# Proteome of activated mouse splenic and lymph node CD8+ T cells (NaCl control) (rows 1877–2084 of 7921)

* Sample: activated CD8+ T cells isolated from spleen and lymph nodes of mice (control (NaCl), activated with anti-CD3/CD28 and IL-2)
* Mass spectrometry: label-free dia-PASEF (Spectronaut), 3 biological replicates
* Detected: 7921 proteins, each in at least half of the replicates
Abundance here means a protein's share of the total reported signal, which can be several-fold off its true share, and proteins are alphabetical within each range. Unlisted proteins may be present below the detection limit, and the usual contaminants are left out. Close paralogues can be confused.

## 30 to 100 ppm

| symbol | accession | protein name |
| --- | --- | --- |
| Abcb1b | P06795 | ATP-dependent translocase ABCB1 |
| Abcd3 | P55096 | ATP-binding cassette sub-family D member 3 |
| Abcf3 | Q8K268 | ATP-binding cassette sub-family F member 3 |
| Acta1 | Q61272 | Alpha-actin (Aa 40-375) |
| Acyp1 | P56376 | Acylphosphatase-1 |
| Adi1 | Q99JT9 | Acireductone dioxygenase |
| Adprh | P54923 | ADP-ribosylhydrolase ARH1 |
| Akr1a1 | Q9JII6 | Aldo-keto reductase family 1 member A1 |
| Aldh2 | P47738 | Aldehyde dehydrogenase, mitochondrial |
| Apoo | Q9DCZ4 | MICOS complex subunit Mic26 |
| Arfip1 | G5E8V9 | Arfaptin-1 |
| Arhgef6 | Q8K4I3 | Rho guanine nucleotide exchange factor 6 |
| Arl8b | Q9CQW2 | ADP-ribosylation factor-like protein 8B |
| Asf1b | Q9DAP7 | Histone chaperone ASF1B |
| Atp6v1f | Q9D1K2 | V-type proton ATPase subunit F |
| Bach2 | P97303 | Transcription regulator protein BACH2 |
| Bccip | Q9CWI3 | BRCA2 and CDKN1A-interacting protein |
| Bcl2l1 | Q64373 | Bcl-2-like protein 1 |
| Bin1 | A0A3Q4EBK4 | Myc box-dependent-interacting protein 1 |
| Bmp2k | Q91Z96 | BMP-2-inducible protein kinase |
| Bola1 | Q9D8S9 | BolA-like protein 1 |
| Cbr1 | P48758 | Carbonyl reductase [NADPH] 1 |
| Cd2 | P08920 | T-cell surface antigen CD2 |
| Cd200 | O54901 | OX-2 membrane glycoprotein |
| Cd82 | P40237 | CD82 antigen |
| Cdc40 | Q9DC48 | Pre-mRNA-processing factor 17 |
| Cdkn2aip | Q8BI72 | CDKN2A-interacting protein |
| Cetn3 | O35648 | Centrin-3 |
| Cggbp1 | Q8BHG9 | CGG triplet repeat-binding protein 1 |
| Chaf1a | Q9QWF0 | Chromatin assembly factor 1 subunit A |
| Chchd2l | B2RPU8 | SCAN domain containing 3 |
| Clip1 | D3Z2Z1 | CAP-Gly domain-containing linker protein 1 |
| Clpb | Q60649 | Mitochondrial disaggregase |
| Cnot1 | Q6ZQ08 | CCR4-NOT transcription complex subunit 1 |
| Colgalt1 | Q8K297 | Procollagen galactosyltransferase 1 |
| Commd6 | Q3V4B5 | COMM domain-containing protein 6 |
| Comt | O88587 | Catechol O-methyltransferase |
| Cops7a | Q9CZ04 | COP9 signalosome complex subunit 7a |
| Cpsf2 | O35218 | Cleavage and polyadenylation specificity factor subunit 2 |
| Ctsd | P18242 | Cathepsin D |
| Ctsz | Q9WUU7 | Cathepsin Z |
| Cul1 | Q9WTX6 | Cullin-1 |
| Cwc22 | Q8C5N3 | Pre-mRNA-splicing factor CWC22 homolog |
| Cyc1 | Q9D0M3 | Cytochrome c1, heme protein, mitochondrial |
| Cyfip2 | Q5SQX6 | Cytoplasmic FMR1-interacting protein 2 |
| Dcaf13 | Q6PAC3 | DDB1- and CUL4-associated factor 13 |
| Ddi2 | A2ADY9 | Protein DDI1 homolog 2 |
| Def6 | Q8C2K1 | Differentially expressed in FDCP 6 |
| Denr | Q9CQJ6 | Density-regulated protein |
| Dgka | O88673 | Diacylglycerol kinase alpha |
| Dhps | Q3TXU5 | Deoxyhypusine synthase |
| Dimt1 | Q9D0D4 | Dimethyladenosine transferase |
| Dnajb6 | O54946 | DnaJ homolog subfamily B member 6 |
| Dnajc3 | Q91YW3 | DnaJ homolog subfamily C member 3 |
| Drap1 | Q9D6N5 | Dr1-associated corepressor |
| Dync1i2 | O88487 | Cytoplasmic dynein 1 intermediate chain 2 |
| Ebna1bp2 | Q9D903 | Probable rRNA-processing protein EBP2 |
| Eci1 | P42125 | Enoyl-CoA delta isomerase 1, mitochondrial |
| Eefsec | Q9JHW4 | Selenocysteine-specific elongation factor |
| Efl1 | Q8C0D5 | Elongation factor-like GTPase 1 |
| Ehd4 | Q9EQP2 | EH domain-containing protein 4 |
| Eif4ebp1 | Q60876 | Eukaryotic translation initiation factor 4E-binding protein 1 |
| Eif4enif1 | Q9EST3 | Eukaryotic translation initiation factor 4E transporter |
| Emc3 | Q99KI3 | ER membrane protein complex subunit 3 |
| Epb41 | P48193 | Protein 4.1 |
| Eral1 | Q9CZU4 | GTPase Era, mitochondrial |
| Exosc2 | Q8VBV3 | Exosome complex component RRP4 |
| Exosc7 | Q9D0M0 | Exosome complex exonuclease RRP42 |
| Exosc9 | Q9JHI7 | Exosome complex component RRP45 |
| FAM120A | Q6A0A9 | Constitutive coactivator of PPAR-gamma-like protein 1 |
| Fhl3 | Q9R059 | Four and a half LIM domains protein 3 |
| Flii | Q9JJ28 | Protein flightless-1 homolog |
| Fmr1 | P35922 | Fragile X messenger ribonucleoprotein 1 |
| Fnta | Q61239 | Protein farnesyltransferase/geranylgeranyltransferase type-1 subunit alpha |
| Fsaf1 | Q8CIL4 | 40S small subunit processome assembly factor 1 |
| Ftsj1 | Q8CBC7 | tRNA (cytidine(32)/guanosine(34)-2'-O)-methyltransferase |
| Fyb1 | O35601 | FYN-binding protein 1 |
| Gabpa | Q00422 | GA-binding protein alpha chain |
| Gdi1 | P50396 | Rab GDP dissociation inhibitor alpha |
| Git1 | Q5F258 | ARF GTPase-activating protein GIT1 |
| Glmn | Q8BZM1 | Glomulin |
| Glyr1 | D3YYT1 | Putative oxidoreductase GLYR1 |
| Gm27029 | A2A4P3 | Predicted gene, 27029 |
| Gmip | Q6PGG2 | GEM-interacting protein |
| Grcc10 | O35127 | Protein C10 |
| Gsn | P13020 | Gelsolin |
| Hgh1 | Q8C3I8 | Protein HGH1 homolog |
| Hm13 | Q9D8V0 | Signal peptide peptidase |
| Hmbs | P22907 | Porphobilinogen deaminase |
| Hnrnph3 | D3YWT1 | Heterogeneous nuclear ribonucleoprotein H3 |
| Hpf1 | Q8CFE2 | Histone PARylation factor 1 |
| Il2rg | P34902 | Cytokine receptor common subunit gamma |
| Imp4 | Q8VHZ7 | U3 small nucleolar ribonucleoprotein protein IMP4 |
| Incenp | Q9WU62 | Inner centromere protein |
| Isoc1 | Q91V64 | Isochorismatase domain-containing protein 1 |
| Itk | A1A560 | Tyrosine-protein kinase |
| Iws1 | Q8C1D8 | Protein IWS1 homolog |
| Kat7 | Q5SVQ0 | Histone acetyltransferase KAT7 |
| Klc1 | A0A5F8MPZ2 | Kinesin light chain |
| Kpna6 | O35345 | Importin subunit alpha-7 |
| Lpxn | A0A494B990 | Leupaxin |
| Lsm14a | Q8K2F8 | Protein LSM14 homolog A |
| Ltv1 | Q6NSQ7 | Protein LTV1 homolog |
| Macf1 | B1ARU4 | Microtubule-actin cross-linking factor 1 |
| Mad1l1 | Q9WTX8 | Mitotic spindle assembly checkpoint protein MAD1 |
| Malt1 | Q2TBA3 | Mucosa-associated lymphoid tissue lymphoma translocation protein 1 homolog |
| Mapk1 | P63085 | Mitogen-activated protein kinase 1 |
| Mark2 | Q05512 | Serine/threonine-protein kinase MARK2 |
| Med13 | Q5SWW4 | Mediator of RNA polymerase II transcription subunit 13 |
| Mindy3 | Q9CV28 | Ubiquitin carboxyl-terminal hydrolase MINDY-3 |
| Mki67 | E9PVX6 | Proliferation marker protein Ki-67 |
| Mlec | Q6ZQI3 | Malectin |
| Mre11 | Q61216 | Double-strand break repair protein MRE11 |
| Mrpl11 | Q9CQF0 | Large ribosomal subunit protein uL11m |
| Mrpl15 | Q9CPR5 | Large ribosomal subunit protein uL15m |
| Mrps15 | Q9DC71 | Small ribosomal subunit protein uS15m |
| Mrps7 | Q80X85 | Small ribosomal subunit protein uS7m |
| Mtdh | Q80WJ7 | Protein LYRIC |
| Mtf2 | Q02395 | Metal-response element-binding transcription factor 2 |
| Mtx1 | P47802 | Metaxin-1 |
| Naa40 | Q8VE10 | N-alpha-acetyltransferase 40 |
| Napg | Q9CWZ7 | Gamma-soluble NSF attachment protein |
| Ncbp3 | Q8BZR9 | Nuclear cap-binding protein subunit 3 |
| Ncoa5 | Q91W39 | Nuclear receptor coactivator 5 |
| Ndufa12 | Q7TMF3 | NADH dehydrogenase [ubiquinone] 1 alpha subcomplex subunit 12 |
| Ndufb5 | Q9CQH3 | NADH dehydrogenase [ubiquinone] 1 beta subcomplex subunit 5, mitochondrial |
| Ndufs2 | Q91WD5 | NADH dehydrogenase [ubiquinone] iron-sulfur protein 2, mitochondrial |
| Ndufs7 | Q9DC70 | NADH dehydrogenase [ubiquinone] iron-sulfur protein 7, mitochondrial |
| Nedd8 | P29595 | Ubiquitin-like protein NEDD8 |
| Nfatc2ip | O09130 | NFATC2-interacting protein |
| Nfyc | P70353 | Nuclear transcription factor Y subunit gamma |
| Noc2l | J3QK52 | Nucleolar complex protein 2 homolog |
| Nol8 | E9QKD1 | Nucleolar protein 8 |
| Nt5c3b | Q3UFY7 | 7-methylguanosine phosphate-specific 5'-nucleotidase |
| Nudcd3 | Q8R1N4 | NudC domain-containing protein 3 |
| Nup188 | Q6ZQH8 | Nucleoporin NUP188 |
| Oga | Q9EQQ9 | Protein O-GlcNAcase |
| Otud5 | Q3U2S4 | OTU domain-containing protein 5 |
| Otud6b | Q8K2H2 | Deubiquitinase OTUD6B |
| Pafah1b2 | Q61206 | Platelet-activating factor acetylhydrolase IB subunit alpha2 |
| Pdlim2 | Q8R1G6 | PDZ and LIM domain protein 2 |
| Pdxk | Q8K183 | Pyridoxal kinase |
| Pef1 | Q8BFY6 | Peflin |
| Pgp | Q8CHP8 | Glycerol-3-phosphate phosphatase |
| Pik3r4 | Q8VD65 | Phosphoinositide 3-kinase regulatory subunit 4 |
| Plin3 | Q9DBG5 | Perilipin-3 |
| Pold2 | O35654 | DNA polymerase delta subunit 2 |
| Polr2i | P60898 | DNA-directed RNA polymerase II subunit RPB9 |
| Ppa2 | Q91VM9 | Inorganic pyrophosphatase 2, mitochondrial |
| Ppic | P30412 | Peptidyl-prolyl cis-trans isomerase C |
| Prim1 | P20664 | DNA primase small subunit |
| Psmf1 | Q8BHL8 | Proteasome inhibitor PI31 subunit |
| Ptpn1 | P35821 | Tyrosine-protein phosphatase non-receptor type 1 |
| Pycard | Q9EPB4 | Apoptosis-associated speck-like protein containing a CARD |
| Pygb | Q8CI94 | Glycogen phosphorylase, brain form |
| Rab21 | P35282 | Ras-related protein Rab-21 |
| Racgap1 | Q9WVM1 | Rac GTPase-activating protein 1 |
| Rbbp6 | P97868 | E3 ubiquitin-protein ligase RBBP6 |
| Rbm27 | Q5SFM8 | RNA-binding protein 27 |
| Rbm28 | Q8CGC6 | RNA-binding protein 28 |
| Rbm6 | S4R1W5 | RNA-binding motif protein 6 |
| Rdh11 | Q9R1R9 | NADP-retinol dehydrogenase |
| Rngtt | O55236 | mRNA-capping enzyme |
| Rpl22l1 | Q9D7S7 | Ribosomal protein eL22-like 1 |
| Rpl7l1 | Q9D8M4 | Large ribosomal subunit protein uL30-like 1 |
| Rrbp1 | Q99PL5 | Ribosome-binding protein 1 |
| Sec61a1 | P61620 | Protein transport protein Sec61 subunit alpha isoform 1 |
| Sh2d2a | Q9QXK9 | SH2 domain-containing protein 2A |
| Slc25a12 | Q8BH59 | Electrogenic aspartate/glutamate antiporter SLC25A12, mitochondrial |
| Slc4a1ap | E9PX68 | Solute carrier family 4 (anion exchanger), member 1, adaptor protein |
| Snrpd1 | P62315 | Small nuclear ribonucleoprotein Sm D1 |
| Snx6 | Q6P8X1 | Sorting nexin-6 |
| Srprb | P47758 | Signal recognition particle receptor subunit beta |
| Stap1 | Q9JM90 | Signal-transducing adaptor protein 1 |
| Sting1 | Q3TBT3 | Stimulator of interferon genes protein |
| Sugp1 | Q8CH02 | SURP and G-patch domain-containing protein 1 |
| Surf2 | P09926 | Surfeit locus protein 2 |
| Tbx21 | Q9JKD8 | T-box transcription factor TBX21 |
| Tfam | P40630 | Transcription factor A, mitochondrial |
| Thumpd3 | P97770 | tRNA (guanine(6)-N(2))-methyltransferase THUMP3 |
| Tmed7 | D3YZZ5 | Transmembrane p24-trafficking protein 7 |
| Tomm70 | Q9CZW5 | Mitochondrial import receptor subunit TOM70 |
| Tox4 | Q8BU11 | TOX high mobility group box family member 4 |
| Trmt2a | Q8BNV1 | tRNA (uracil-5-)-methyltransferase homolog A |
| Trmt5 | Q9D0C4 | tRNA (guanine(37)-N(1))-methyltransferase |
| Trmt61a | Q80XC2 | tRNA (adenine(58)-N(1))-methyltransferase catalytic subunit TRMT61A |
| Ttc1 | Q91Z38 | Tetratricopeptide repeat protein 1 |
| Ttc39b | Q8BYY4 | Tetratricopeptide repeat protein 39B |
| Tubal3 | Q3UX10 | Tubulin alpha chain-like 3 |
| Uba3 | Q8C878 | NEDD8-activating enzyme E1 catalytic subunit |
| Ube2b | P63147 | Ubiquitin-conjugating enzyme E2 B |
| Ubr7 | Q8BU04 | Putative E3 ubiquitin-protein ligase UBR7 |
| Usp15 | Q8R5H1 | Ubiquitin carboxyl-terminal hydrolase 15 |
| Vat1 | Q62465 | Synaptic vesicle membrane protein VAT-1 homolog |
| Vps26a | P40336 | Vacuolar protein sorting-associated protein 26A |
| Vps36 | Q3UBB2 | Vacuolar protein-sorting-associated protein 36 |
| Wapl | Q65Z40 | Wings apart-like protein homolog |
| Wars2 | Q9CYK1 | Tryptophan--tRNA ligase, mitochondrial |
| Wasf2 | Q8BH43 | Actin-binding protein WASF2 |
| Wbp4 | Q61048 | WW domain-binding protein 4 |
| Wdr33 | Q8K4P0 | pre-mRNA 3' end processing protein WDR33 |
| Wdr4 | Q9EP82 | tRNA (guanine-N(7)-)-methyltransferase non-catalytic subunit WDR4 |
| Wnk1 | P83741 | Serine/threonine-protein kinase WNK1 |
| Xpot | A0A1W2P7Q6 | Exportin-T |
| Yme1l1 | O88967 | ATP-dependent zinc metalloprotease YME1L1 |
| Ythdf3 | Q8BYK6 | YTH domain-containing family protein 3 |
| Zfp638 | A0A0N4SV80 | Zinc finger protein 638 |
| Zw10 | O54692 | Centromere/kinetochore protein zw10 homolog |